Protein composition of cultured Trypanosoma rangeli AM80 epimastigotes (1 to 362 of 725)

Trypanosoma rangeli infects humans and other mammals without causing disease and belongs to the T. cruzi clade outside the subgenus Schizotrypanum. Epimastigotes of strain AM80 were grown in liver infusion tryptose medium with fetal calf serum, harvested in exponential growth, and their whole-cell proteins measured by label-free mass spectrometry against T. cruzi, T. c. marinkellei and T. rangeli reference proteomes.

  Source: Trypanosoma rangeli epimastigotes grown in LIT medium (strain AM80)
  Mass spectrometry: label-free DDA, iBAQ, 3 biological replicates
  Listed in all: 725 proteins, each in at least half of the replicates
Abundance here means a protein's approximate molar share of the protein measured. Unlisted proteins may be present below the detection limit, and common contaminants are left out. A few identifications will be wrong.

| rank | gene | protein | amount (ppm) |
| --- | --- | --- | --- |
| 1 | Tc00.1047053506563.40 | Tubulin beta chain | 180000 |
| 2 | Tc00.1047053411235.9 | Tubulin alpha chain | 160000 |
| 3 | KMP-11 | Kinetoplastid membrane protein 11 | 38000 |
| 4 | TCDM_13771 | Histone H4 | 31000 |
| 5 | TCDM_14033 | Histone H3 | 29000 |
| 6 | Tc00.1047053511461.20 | Tyrosine aminotransferase | 26000 |
| 7 | MOQ_001461 | Glucose-regulated protein 78, putative | 18000 |
| 8 | Tc00.1047053511635.10 | Histone H2B | 14000 |
| 9 | Tc00.1047053507681.150 | 40S ribosomal protein S24 | 14000 |
| 10 | H2A | Histone H2A | 12000 |
| 11 | Tc00.1047053487507.10 | Tryparedoxin peroxidase, putative | 11000 |
| 12 | Tc00.1047053509105.140 | Heat shock protein 85, putative | 10000 |
| 13 | G5 | Elongation factor 1-alpha | 9500 |
| 14 | Tc00.1047053506213.80 | 60S ribosomal protein L17, putative | 9000 |
| 15 | HSP60 | Chaperonin HSP60, mitochondrial | 9000 |
| 16 | EF-1alpha | Elongation factor 1-alpha | 8600 |
| 17 | Tc00.1047053510301.20 | Fructose-bisphosphate aldolase | 8200 |
| 18 | Tcc2i18.5 | Putative 40S ribosomal protein S15 | 8200 |
| 19 | gGAPDH | Glycosomal glyceraldehyde 3-phosphate dehydrogenase | 8100 |
| 20 | Tc00.1047053503611.20 | Ribosomal protein L24, putative | 8000 |
| 21 | Tc00.1047053506925.120 | Eukaryotic translation initiation factor 5A | 6900 |
| 22 | R9TL46 | 60S acidic ribosomal protein P2 | 6400 |
| 23 | TCDM_09537 | 2-amino-3-ketobutyrate coenzyme A ligase | 6200 |
| 24 | TCDM_14191 | Ribosomal protein L37 | 6100 |
| 25 | MOQ_004733 | Glycosomal malate dehydrogenase, putative | 5800 |
| 26 | Tc00.1047053508209.100 | 10 kDa heat shock protein, putative | 5700 |
| 27 | Tc00.1047053506405.149 | Ribosomal protein L21E (60S), putative | 5600 |
| 28 | Tc00.1047053510963.90 | Elongation factor 2, putative | 5400 |
| 29 | TCDM_14332 | 40S ribosomal protein S27 | 5100 |
| 30 | CALA2 | Calmodulin | 5100 |
| 31 | TCDM_14216 | 40S ribosomal protein S5 | 5000 |
| 32 | RPL23 | Large ribosomal subunit protein uL14 | 4800 |
| 33 | Tc00.1047053504181.20 | 40S ribosomal protein S23, putative | 4800 |
| 34 | Tc00.1047053409117.20 | 40S ribosomal protein S14, putative | 4800 |
| 35 | Tc00.1047053511181.100 | 60S ribosomal protein L2, putative | 4800 |
| 36 | Tc00.1047053508707.200 | Nucleoside diphosphate kinase | 4700 |
| 37 | TCDM_04067 | Enolase | 4700 |
| 38 | MOQ_001997 | Heat shock 70 kDa protein, mitochondrial, putative | 4400 |
| 39 | Tc00.1047053509151.140 | 60S ribosomal protein L23a, putative | 4200 |
| 40 | Tc00.1047053510879.20 | Ribosomal protein S19, putative | 4100 |
| 41 | ppdk2 | Pyruvate, phosphate dikinase | 4100 |
| 42 | MOQ_006487 | 60S ribosomal protein L13a, putative | 4100 |
| 43 | Tc00.1047053504121.30 | 60S ribosomal protein L4, putative | 4100 |
| 44 | TCDM_10134 | Glutamate dehydrogenase | 4000 |
| 45 | Tc00.1047053509683.117 | 40S ribosomal protein S4 | 4000 |
| 46 | Tc00.1047053509233.180 | ATP synthase subunit beta | 3700 |
| 47 | CatL-like | Cathepsin L-like protein | 3500 |
| 48 | Tc00.1047053510101.30 | 60S ribosomal protein L28, putative | 3500 |
| 49 | RpL7a | Ribosomal protein L7a-like protein | 3400 |
| 50 | TCDM_14524 | Ribosomal protein L36 | 3400 |
| 51 | Tc00.1047053510241.50 | 60S ribosomal protein L10, putative | 3300 |
| 52 | Tc00.1047053511585.190 | Probable eukaryotic initiation factor 4A | 3300 |
| 53 | Tc00.1047053506885.14 | Ribosomal protein L37 | 3300 |
| 54 | H2B | Histone H2B | 3300 |
| 55 | TCDM_00069 | Polyadenylate-binding protein | 3300 |
| 56 | Tc00.1047053511237.60 | 40S ribosomal protein S33, putative | 3200 |
| 57 | Tc00.1047053508461.500 | 60S ribosomal protein L27A/L29, putative | 3200 |
| 58 | TCDM_13834 | 40S ribosomal protein S13 | 3100 |
| 59 | Tc00.1047053506835.30 | 60S ribosomal protein L9, putative | 2900 |
| 60 | Tc00.1047053509979.90 | 60S ribosomal protein L35, putative | 2900 |
| 61 | Tc00.1047053506679.100 | 40S ribosomal protein S18, putative | 2900 |
| 62 | Tc00.1047053503899.20 | 40S ribosomal protein S16, putative | 2700 |
| 63 | Tc00.1047053506585.40 | Glucose-regulated protein 78, putative | 2700 |
| 64 | Tc00.1047053508543.30 | 40S ribosomal protein S9, putative | 2700 |
| 65 | Tc00.1047053510879.110 | Ribosomal protein L3, putative | 2600 |
| 66 | Tc00.1047053508277.120 | Ribosomal protein S6, putative | 2600 |
| 67 | TCDM_13942 | Dynein light chain | 2500 |
| 68 | TCDM_14426 | 40S ribosomal protein S26 | 2500 |
| 69 | Tc00.1047053506195.110 | Malate dehydrogenase | 2500 |
| 70 | TCDM_14322 | 60S ribosomal subunit protein L31 | 2500 |
| 71 | MOQ_007824 | Adenosylhomocysteinase | 2400 |
| 72 | CYP | Peptidyl-prolyl cis-trans isomerase | 2400 |
| 73 | Tc00.1047053509455.80 | GTP-binding nuclear protein | 2300 |
| 74 | Tc00.1047053511903.110 | 40S ribosomal protein S8 | 2300 |
| 75 | Tc00.1047053509141.40 | Mitochondrial outer membrane protein porin | 2200 |
| 76 | Tc00.1047053506983.39 | Calpain-like cysteine peptidase, putative | 2200 |
| 77 | Tc00.1047053506297.330 | 40S ribosomal protein S15a, putative | 2200 |
| 78 | Tc00.1047053504001.20 | DNA/RNA-binding protein Alba-like domain-containing protein | 2100 |
| 79 | Tc00.1047053507837.50 | 40S ribosomal protein S11, putative | 2100 |
| 80 | Tc00.1047053511001.9/Tc00.1047053503635.59 | Small ribosomal subunit protein eS1B | 2100 |
| 81 | Tc00.1047053508441.20 | Glycosomal phosphoenolpyruvate carboxykinase, putative | 2000 |
| 82 | Tc00.1047053510769.49 | 40S ribosomal protein S6 | 2000 |
| 83 | Tc00.1047053505977.26 | Large ribosomal subunit protein P2-B | 2000 |
| 84 | MOQ_003341 | Enolase | 2000 |
| 85 | Tc00.1047053506945.290 | Ribosomal protein L15 | 1900 |
| 86 | Tc00.1047053506559.470 | Ribosomal protein L35A, putative | 1900 |
| 87 | TCDM_07580 | 14-3-3 protein | 1800 |
| 88 | Tc00.1047053508475.10 | Ribosomal protein S20, putative | 1800 |
| 89 | TCDM_13852 | Ribosomal protein S29 | 1800 |
| 90 | Tc00.1047053507681.20 | Succinate--CoA ligase | 1700 |
| 91 | TCDM_14427 | 60S ribosomal protein L32 | 1700 |
| 92 | Tc00.1047053506211.160 | ADP,ATP carrier protein 1, mitochondrial, putative | 1700 |
| 93 | Tc00.1047053510669.20 | Gim5A protein, putative | 1700 |
| 94 | MOQ_003131 | Paraflagellar rod protein 3, putative | 1600 |
| 95 | MOQ_000480 | Pyruvate, phosphate dikinase | 1600 |
| 96 | Tc00.1047053510761.14 | 60S ribosomal protein L26, putative | 1500 |
| 97 | RPL18 | Large ribosomal subunit protein eL18 | 1500 |
| 98 | Tc00.1047053507923.10 | L-threonine 3-dehydrogenase, putative | 1500 |
| 99 | Tc00.1047053511215.119 | 69 kDa paraflagellar rod protein, putative | 1500 |
| 100 | TCDM_05641 | Actin | 1500 |
| 101 | Tc00.1047053503719.20 | 40S ribosomal protein SA | 1400 |
| 102 | HSP70 | Heat shock 70 kDa protein | 1400 |
| 103 | TCDM_01461 | dTDP-glucose 4,6-dehydratase | 1400 |
| 104 | TCDM_00273 | 60S ribosomal protein L13 | 1400 |
| 105 | Tc00.1047053507077.50 | Double-stranded DNA-binding domain containing protein | 1300 |
| 106 | Tc00.1047053511545.20 | Ribosomal protein L27, putative | 1300 |
| 107 | Tc00.1047053508479.340 | Succinate--CoA ligase | 1300 |
| 108 | Tc00.1047053511001.120 | 60S ribosomal protein L18a | 1200 |
| 109 | Tc00.1047053504037.30 | 60S ribosomal protein L12, putative | 1200 |
| 110 | MOQ_004172 | Chaperonin containing t-complex protein, putative | 1200 |
| 111 | Tc00.1047053508197.10 | 60S ribosomal protein L11, putative | 1200 |
| 112 | Tc00.1047053506679.140 | 40S ribosomal protein S10, putative | 1200 |
| 113 | Tc00.1047053503715.30 | Small GTP-binding protein Rab1, putative | 1200 |
| 114 | TCDM_14375 | Ribosomal protein S25 | 1200 |
| 115 | Tc00.1047053511019.90 | Superoxide dismutase | 1100 |
| 116 | Tc00.1047053508741.170 | Glycerate kinase | 1100 |
| 117 | Tc00.1047053511025.50 | Glucosamine-6-phosphate isomerase | 1100 |
| 118 | TCF1 | 14-3-3 protein | 1100 |
| 119 | Tc00.1047053509583.4 | 60S ribosomal protein L44, putative | 1100 |
| 120 | Tc00.1047053508175.309 | 60S ribosomal protein L19, putative | 1100 |
| 121 | TCDM_14509 | 40S ribosomal protein S15A | 1000 |
| 122 | Tc00.1047053506943.50 | Glyceraldehyde-3-phosphate dehydrogenase | 1000 |
| 123 | TCDM_11669 | Trypanothione reductase | 1000 |
| 124 | Tc00.1047053506265.130 | Uncharacterized protein | 1000 |
| 125 | Tc00.1047053511323.40 | Histone H2A | 1000 |
| 126 | MOQ_003828 | ATP-dependent DEAD/H RNA helicase, putative | 990 |
| 127 | Tc00.1047053509499.14 | Tryparedoxin peroxidase, putative | 990 |
| 128 | Tc00.1047053508461.410 | T-complex protein 1, eta subunit, putative | 980 |
| 129 | Tc00.1047053509747.20 | 60S ribosomal protein L22, putative | 930 |
| 130 | Tc00.1047053509733.100 | Translation elongation factor 1-beta, putative | 910 |
| 131 | TCDM_02541 | Proteasome regulatory ATPase subunit 2 | 900 |
| 132 | TcP2beta | TcP2beta protein | 890 |
| 133 | Tc00.1047053503781.90 | Universal minicircle sequence binding protein (UMSBP), putative | 890 |
| 134 | MOQ_009660 | Glycosomal phosphoenolpyruvate carboxykinase, putative | 880 |
| 135 | Tc00.1047053503453.30 | 60S ribosomal protein L30, putative | 860 |
| 136 | Tc00.1047053508299.80 | Threonyl-tRNA synthetase, putative | 840 |
| 137 | Tc00.1047053511277.160 | Ribosomal protein | 840 |
| 138 | Tc00.1047053503833.40 | 40S ribosomal protein S2, putative | 810 |
| 139 | Tc00.1047053504433.10 | ADP-ribosylation factor 3, putative | 790 |
| 140 | Tc00.1047053509671.80 | 60S ribosomal protein L5, putative | 780 |
| 141 | Tc00.1047053509243.30 | Calpain-like cysteine peptidase | 750 |
| 142 | Q2TJB4 | Dehydrogenase | 750 |
| 143 | Tc00.1047053506883.69 | c-Myc-binding protein | 740 |
| 144 | MOQ_006264 | Kinesin, putative | 730 |
| 145 | Tc00.1047053511153.64 | Histone H2B | 720 |
| 146 | Tc00.1047053507241.30 | Arginine kinase | 720 |
| 147 | PEPM | Phosphoenolpyruvate mutase | 720 |
| 148 | TCDM_07871 | Activated protein kinase C receptor homolog | 710 |
| 149 | pfk | ATP-dependent 6-phosphofructokinase | 710 |
| 150 | TCDM_05217 | T-complex protein 1 subunit gamma | 700 |
| 151 | Tc00.1047053506861.30 | Ldp23-like protein G1 | 700 |
| 152 | Tc00.1047053509569.100 | Nucleoside phosphorylase, putative | 690 |
| 153 | Tc00.1047053506201.39 | 25 kDa translation elongation factor 1-beta, putative | 690 |
| 154 | Tc00.1047053506025.50 | Vacuolar ATP synthase subunit B, putative | 690 |
| 155 | TCDM_07023 | ATPase alpha subunit | 680 |
| 156 | TCDM_05955 | 2,3-bisphosphoglycerate-independent phosphoglycerate mutase | 660 |
| 157 | TCDM_03472 | Kinetoplast-associated protein | 660 |
| 158 | Tc00.1047053506829.110 | Fatty acyl CoA synthetase 2, putative | 650 |
| 159 | Tc00.1047053507811.60 | Vesicle-associated membrane protein, putative | 640 |
| 160 | Tc00.1047053509733.170 | Transitional endoplasmic reticulum ATPase, putative | 640 |
| 161 | Tc00.1047053508551.20 | 40S ribosomal protein S12 | 610 |
| 162 | MOQ_008585 | 60S ribosomal protein L13, putative | 610 |
| 163 | Tc00.1047053511725.250 | Chaperonin containing T-complex protein, putative | 590 |
| 164 | MOQ_003831 | 40S ribosomal protein S3a | 590 |
| 165 | Tc00.1047053510105.50 | Fibrillarin, putative | 580 |
| 166 | Tc00.1047053510821.60 | Ribonucleoprotein p18, mitochondrial, putative | 570 |
| 167 | Tc00.1047053508827.79 | 40S ribosomal protein S17, putative | 560 |
| 168 | Tc00.1047053510877.30 | DNA/RNA-binding protein Alba-like domain-containing protein | 550 |
| 169 | Tc00.1047053506925.319 | Isocitrate dehydrogenase | 550 |
| 170 | Tc00.1047053507081.130 | HpcH/HpaI aldolase/citrate lyase domain-containing protein | 540 |
| 171 | Tc00.1047053510065.30 | IgE-dependent histamine-releasing factor, putative | 530 |
| 172 | Tc00.1047053506577.54 | 60S ribosomal protein L6 | 530 |
| 173 | TCDM_05262 | Uncharacterized protein | 530 |
| 174 | MOQ_001890 | Pyridoxal kinase, putative | 520 |
| 175 | MOQ_009235 | Nucleolar protein, putative | 510 |
| 176 | Tc00.1047053509583.10 | Chaperonin TCP20, putative | 510 |
| 177 | Tc00.1047053507831.70 | Pyruvate dehydrogenase E1 component subunit alpha | 500 |
| 178 | Tc00.1047053511385.30 | Vacuolar-type proton translocating pyrophosphatase 1, putative | 500 |
| 179 | TCDM_04204 | RNA helicase | 480 |
| 180 | MOQ_006107 | Chaperonin, putative,T-complex protein 1, theta subunit, putative | 470 |
| 181 | TCDM_14382 | ACB domain-containing protein | 470 |
| 182 | TCDM_13837 | H/ACA ribonucleoprotein complex subunit 3-like protein | 460 |
| 183 | MTP70 | Heat shock 70 kDa protein, mitochondrial | 450 |
| 184 | Tc00.1047053508355.250 | Large ribosomal subunit protein uL10 | 450 |
| 185 | TCDM_03380 | RNA-binding protein | 440 |
| 186 | TCDM_00499 | Fibrillarin | 440 |
| 187 | Tc00.1047053508207.110 | 60S ribosomal protein L7, putative | 440 |
| 188 | MOQ_004612 | Succinate--CoA ligase | 440 |
| 189 | Tc00.1047053507927.20 | Mitochondrial oligo_U binding protein TBRGG1, putative | 430 |
| 190 | Tc00.1047053506989.190 | Lipophosphoglycan biosynthetic protein, putative | 430 |
| 191 | Tc00.1047053507777.20 | Uncharacterized protein | 430 |
| 192 | TCDM_14059 | U-rich RNA-binding protein UBP-2 | 430 |
| 193 | TCDM_00031 | Mitochondrial carrier protein | 420 |
| 194 | TCDM_05015 | Cytochrome c oxidase subunit IV | 420 |
| 195 | TCDM_03948 | 2-oxoisovalerate dehydrogenase beta subunit | 410 |
| 196 | Tc00.1047053508307.150 | Uncharacterized protein | 410 |
| 197 | Tc00.1047053510303.50 | Deoxyribose-phosphate aldolase, putative | 410 |
| 198 | Tc00.1047053504001.10 | DNA/RNA-binding protein Alba-like domain-containing protein | 410 |
| 199 | Tc00.1047053508153.400 | Serine/threonine protein kinase, putative | 400 |
| 200 | Tc00.1047053509695.200 | T-complex protein 1 subunit delta | 400 |
| 201 | Tc00.1047053511237.10 | Thimet oligopeptidase, putative | 390 |
| 202 | MOQ_004345 | Mitochondrial carrier protein, putative | 390 |
| 203 | Tc00.1047053507089.270 | Dihydrolipoyl dehydrogenase | 390 |
| 204 | Tc00.1047053508415.40 | ADP-ribosylation factor 1, putative | 390 |
| 205 | Tc00.1047053509997.30 | Tryparedoxin, putative | 380 |
| 206 | MOQ_004783 | Aminopeptidase, putative,metallo-peptidase, Clan MG, Family M24, putative | 380 |
| 207 | TCDM_06503 | Fumarate hydratase | 380 |
| 208 | TCDM_02068 | S-adenosylmethionine synthase | 370 |
| 209 | Tc00.1047053506625.70 | RNA-binding protein, putative | 370 |
| 210 | TCDM_00169 | Cystathione gamma lyase | 370 |
| 211 | Tc00.1047053511025.70 | Chaperonin alpha subunit, putative | 370 |
| 212 | Tc00.1047053506135.9 | Heat shock 70 kDa protein, putative | 360 |
| 213 | Tc00.1047053510783.49 | Cytochrome c oxidase subunit 10, putative | 360 |
| 214 | TCDM_01572 | Heat shock protein | 350 |
| 215 | Tc00.1047053510257.80 | Peptidase M20/M25/M40, putative | 350 |
| 216 | Tc00.1047053510163.20 | Elongation factor 1-gamma | 350 |
| 217 | Tc00.1047053507941.80 | Uncharacterized protein | 340 |
| 218 | Tc00.1047053510121.20 | Phosphotransferase | 340 |
| 219 | Tc00.1047053509497.20 | Uncharacterized protein | 340 |
| 220 | ZFP2a | Zinc finger protein | 340 |
| 221 | RAB7 | GTP-binding protein | 330 |
| 222 | TCDM_04366 | Mitochondrial DNA polymerase beta | 330 |
| 223 | Tc00.1047053505807.180 | 2-hydroxy-3-oxopropionate reductase, putative | 330 |
| 224 | TCDM_02252 | Hslvu complex proteolytic subunit | 330 |
| 225 | TCDM_14515 | S-phase kinase-associated protein | 320 |
| 226 | Tc00.1047053510105.230 | Glyceraldehyde-3-phosphate dehydrogenase | 320 |
| 227 | Tc00.1047053510507.20 | 3-ketoacyl-CoA thiolase, putative | 310 |
| 228 | TCDM_05647 | RNA-binding protein | 310 |
| 229 | ZFP3 | CCCH zinc-finger protein | 300 |
| 230 | Tc00.1047053504045.110 | Urocanate hydratase, putative | 300 |
| 231 | TCDM_03718 | Prohibitin | 300 |
| 232 | TCDM_01987 | Phosphatase 2C | 300 |
| 233 | Tc00.1047053510859.17 | Nucleolar RNA-binding protein, putative | 300 |
| 234 | Tc00.1047053510431.250 | Phosphoribosylpyrophosphate synthetase, putative | 290 |
| 235 | Tc00.1047053510679.40 | Uncharacterized protein | 290 |
| 236 | Tc00.1047053504147.70 | Uncharacterized protein | 290 |
| 237 | Tc00.1047053510215.10 | NADH-dependent fumarate reductase, putative | 290 |
| 238 | Tc00.1047053511407.60 | Small GTP-binding protein Rab11, putative | 290 |
| 239 | TCDM_00519 | RNA-binding protein | 280 |
| 240 | Tc00.1047053503395.50 | 40S ribosomal protein S12 | 280 |
| 241 | TCDM_03905 | Prohibitin | 280 |
| 242 | Tc00.1047053503929.10 | V-type ATPase, A subunit, putative | 270 |
| 243 | MOQ_000515 | Leucine aminopeptidase | 270 |
| 244 | Tc00.1047053503613.20 | Proteasome subunit alpha type | 270 |
| 245 | TCDM_00505 | Aminopeptidase | 270 |
| 246 | Tc00.1047053506737.100 | Nucleoside 2-deoxyribosyltransferase | 270 |
| 247 | EIF6 | Eukaryotic translation initiation factor 6 | 270 |
| 248 | TCDM_01672 | Polyadenylate-binding protein | 260 |
| 249 | TCDM_06208 | Fatty acyl CoA synthetase 2 | 260 |
| 250 | TCDM_04244 | Proteasome subunit alpha type | 260 |
| 251 | Tc00.1047053509003.30 | Calpain-like cysteine peptidase, putative | 260 |
| 252 | Tc00.1047053508515.20 | Protein translation factor SUI1 homolog, putative | 260 |
| 253 | Tc00.1047053510187.100 | Glucokinase 1, putative | 260 |
| 254 | MOQ_004661 | Inosine-5-monophosphate dehydrogenase | 250 |
| 255 | NACA | NAC alpha | 250 |
| 256 | sdh | Succinate dehydrogenase [ubiquinone] flavoprotein subunit, mitochondrial | 250 |
| 257 | Tc00.1047053511277.290 | Aconitate hydratase | 250 |
| 258 | MOQ_001012 | Glucose-regulated protein 78, putative | 250 |
| 259 | TCDM_03142 | Nucleolar protein | 250 |
| 260 | Tc00.1047053506777.80 | Seryl-tRNA synthetase, putative | 250 |
| 261 | Tc00.1047053504199.20 | P25-alpha | 240 |
| 262 | Tc00.1047053508323.60 | Centrin, putative | 240 |
| 263 | Tc00.1047053503899.119 | Glutathione peroxidase | 240 |
| 264 | TCDM_05266 | Heat shock protein | 240 |
| 265 | Tc00.1047053508303.4 | Ubiquitin-conjugating enzyme E2, putative | 240 |
| 266 | Tc00.1047053506975.40 | Aminoacylase, putative | 240 |
| 267 | Tc00.1047053510761.73 | Dynein light chain roadblock | 230 |
| 268 | Q6V7K7 | Peptidyl-prolyl cis-trans isomerase | 230 |
| 269 | Tc00.1047053508503.20 | Cytochrome c oxidase subunit V, putative | 230 |
| 270 | Tc00.1047053430605.29 | 40S ribosomal protein S3, putative | 230 |
| 271 | MOQ_001594 | 3,2-trans-enoyl-CoA isomerase, mitochondrial, putative | 230 |
| 272 | Tc00.1047053506885.320 | Uncharacterized protein | 220 |
| 273 | Tc00.1047053506925.480 | Ribokinase | 220 |
| 274 | Tc00.1047053511237.110 | Peptidyl-prolyl cis-trans isomerase | 220 |
| 275 | MOQ_004208 | Succinyl-CoA:3-ketoacid-coenzyme A transferase | 220 |
| 276 | Tc00.1047053511419.40 | Phosphoglycerate kinase | 220 |
| 277 | Tc00.1047053504157.10 | Heterogeneous nuclear ribonucleoprotein H/F, putative | 220 |
| 278 | Tc00.1047053511589.230 | Eukaryotic translation initiation factor 3 subunit I | 220 |
| 279 | Tc00.1047053508895.60 | RNA-binding protein, putative | 210 |
| 280 | TCDM_02352 | RNA-binding protein | 210 |
| 281 | sr1 | Serine-arginine rich protein 1 | 210 |
| 282 | Tc00.1047053510131.30 | Uncharacterized protein | 210 |
| 283 | MOQ_007971 | 60S ribosomal protein L2, putative | 210 |
| 284 | Tcc44h21-2.9 | Putative Elongation factor Tu, mitochondrial | 210 |
| 285 | Tc00.1047053511727.190 | PTBP1-like RNA recognition motif 2 domain-containing protein | 210 |
| 286 | Tc00.1047053511181.50 | Mitochondrial processing peptidase, beta subunit, putative | 200 |
| 287 | TCDM_02843 | RuvB-like helicase | 200 |
| 288 | Tc00.1047053503841.70 | Aspartate aminotransferase | 200 |
| 289 | Tc00.1047053510877.60 | RuvB-like helicase | 200 |
| 290 | Tc00.1047053508173.180 | Nuclear transport factor 2 protein(NFT2), putative | 200 |
| 291 | Tc00.1047053506203.20 | Dynein light chain, putative | 200 |
| 292 | Tc00.1047053506247.230 | Prolyl oligopeptidase, putative | 200 |
| 293 | TCDM_05540 | Cytoskeleton-associated protein CAP5.5 | 190 |
| 294 | Tc00.1047053511621.50 | SR RNA-binding protein | 190 |
| 295 | HSP104 | ClpB chaperone | 190 |
| 296 | Tc00.1047053507709.50 | 60S ribosomal protein L6, putative | 190 |
| 297 | Tc00.1047053509049.40 | Prefoldin subunit | 190 |
| 298 | TCDM_04530 | ATP-dependent RNA helicase | 190 |
| 299 | Tc00.1047053510943.50 | Delta-1-pyrroline-5-carboxylate dehydrogenase, putative | 180 |
| 300 | Tc00.1047053509611.160 | Proteasome regulatory non-ATPase subunit, putative | 180 |
| 301 | Tc00.1047053509551.30 | Mitochondrial phosphate transporter, putative | 180 |
| 302 | Tc00.1047053508465.90 | Galactokinase, putative | 180 |
| 303 | Tc00.1047053509463.30 | 3-ketoacyl-CoA thiolase, putative | 180 |
| 304 | Tc00.1047053506025.60 | 2-oxoglutarate dehydrogenase, E2 component, dihydrolipoamide succinyltransferase, putative | 180 |
| 305 | TCDM_00108 | Proteasome subunit beta type | 180 |
| 306 | Tc00.1047053510889.221 | Glucose-6-phosphate isomerase | 180 |
| 307 | MOQ_006978 | Aldo-keto reductase | 180 |
| 308 | TCDM_00323 | Elongation initiation factor 2 alpha subunit | 170 |
| 309 | TCDM_07391 | Ribosomal protein L38 | 170 |
| 310 | TCDM_02659 | Delta-1-pyrroline-5-carboxylate synthase | 170 |
| 311 | Tc00.1047053507611.370 | Protein disulfide-isomerase | 170 |
| 312 | Tc00.1047053511469.100 | 2-oxoisovalerate dehydrogenase beta subunit, mitochondrial, putative | 170 |
| 313 | Tc00.1047053510425.10 | Cilia- and flagella-associated protein 58 central coiled coil domain-containing protein | 170 |
| 314 | MOQ_005336 | ATP synthase F1 subunit gamma protein, putative | 160 |
| 315 | Tc00.1047053511283.10 | Nuclear segregation protein | 160 |
| 316 | TCDM_07494 | Stress-induced protein sti1 | 160 |
| 317 | TCDM_03483 | Flagellum targeting protein kharon1 | 160 |
| 318 | Tc00.1047053506905.50 | Cystathionine beta-synthase | 160 |
| 319 | MOQ_005585 | La RNA binding protein, putative | 160 |
| 320 | Tc00.1047053509539.50 | Small GTP-binding protein, putative | 150 |
| 321 | Tc00.1047053511575.60 | Isocitrate dehydrogenase | 150 |
| 322 | TCDM_04713 | Asparaginyl-tRNA synthetase | 150 |
| 323 | MOQ_007256 | Cystathionine beta-synthase,cysteine synthase,serine sulfhydrylase | 150 |
| 324 | TCDM_08240 | Ribonucleoside-diphosphate reductase small chain | 150 |
| 325 | Tc00.1047053510517.10 | Chaperonin/T-complex protein 1 gamma subunit, putative | 150 |
| 326 | MOQ_004531 | Aminopeptidase P, putative,metallo-peptidase, Clan MG, Family M24, putative | 140 |
| 327 | MOQ_003472 | Flagellum targeting protein kharon1 | 140 |
| 328 | Tc00.1047053503939.80 | Prolyl-tRNA synthetase, putative | 140 |
| 329 | MOQ_004837 | Protein transport protein Sec13, putative | 140 |
| 330 | TCDM_14074 | Ubiquitin-conjugating enzyme e2 | 140 |
| 331 | Tc00.1047053508409.210 | Hsc70-interacting protein, putative | 140 |
| 332 | Tc00.1047053509105.90 | RNA-binding protein RGGm, putative | 140 |
| 333 | Tc00.1047053508919.140 | Eukaryotic translation initiation factor 3 subunit a | 140 |
| 334 | Tc00.1047053509233.150 | Cytochrome c oxidase VII, putative | 130 |
| 335 | Tc00.1047053508739.60 | Histone H4 | 130 |
| 336 | Tc00.1047053511625.50 | Obg-like ATPase 1 | 130 |
| 337 | Tc00.1047053504203.40 | Cytochrome-c oxidase | 130 |
| 338 | Tc00.1047053506321.280 | Uncharacterized protein | 130 |
| 339 | MOQ_005534 | Mitochondrial RNA-binding protein 2, putative,MRP2, putative,gBP25, putative | 130 |
| 340 | Tc00.1047053506559.380 | Centrin, putative | 130 |
| 341 | Tcc1l8.3 | Putative proteasome regulatory ATPase subunit 3 | 130 |
| 342 | FUS1 | Ubiquitin-ribosomal protein eL40 fusion protein | 130 |
| 343 | Tc00.1047053508799.240 | Aminopeptidase, putative | 130 |
| 344 | TCDM_03925 | Mitochondrial RNA binding complex 1 subunit | 130 |
| 345 | A0A1S5Q854 | Glutathione peroxidase | 130 |
| 346 | Tc00.1047053506945.240 | ATP synthase, epsilon chain, putative | 120 |
| 347 | Tc00.1047053508541.230 | Casein kinase, putative | 120 |
| 348 | Tc00.1047053508577.140 | Peptidyl-prolyl cis-trans isomerase | 120 |
| 349 | Tc00.1047053511051.70 | Aminopeptidase | 120 |
| 350 | Tc00.1047053509001.40 | Calpain-like cysteine peptidase, putative | 120 |
| 351 | TCDM_04684 | Dihydrolipoamide acetyltransferase | 120 |
| 352 | Tc00.1047053503945.10 | Eukaryotic translation initiation factor 1A, putative | 120 |
| 353 | Tc00.1047053511289.59 | HTH cro/C1-type domain-containing protein | 120 |
| 354 | TCDM_14289 | Lactoylglutathione lyase-like protein | 120 |
| 355 | TCDM_02859 | Uncharacterized protein | 120 |
| 356 | Tc00.1047053503625.10 | Asparagine synthetase A, putative | 120 |
| 357 | TCDM_04483 | Eukaryotic peptide chain release factor subunit 1 | 120 |
| 358 | Q6IWF6 | Elongation factor 2 | 120 |
| 359 | Tc00.1047053511285.120 | ATP-dependent RNA helicase, putative | 110 |
| 360 | Tc00.1047053504057.40 | NAD-dependent epimerase/dehydratase domain-containing protein | 110 |
| 361 | Tc00.1047053503891.100 | Proteasome beta 2 subunit, putative | 110 |
| 362 | Tc00.1047053506207.50 | IgE-dependent histamine-releasing factor, putative | 110 |

Alpha and beta tubulin together dominate the top of the list, followed by kinetoplastid membrane protein 11 and core histones. Many cytosolic ribosomal proteins and glycolytic enzymes, including fructose-bisphosphate aldolase and glycosomal glyceraldehyde 3-phosphate dehydrogenase, are also highly ranked, and a cathepsin L-like cysteine peptidase appears among them.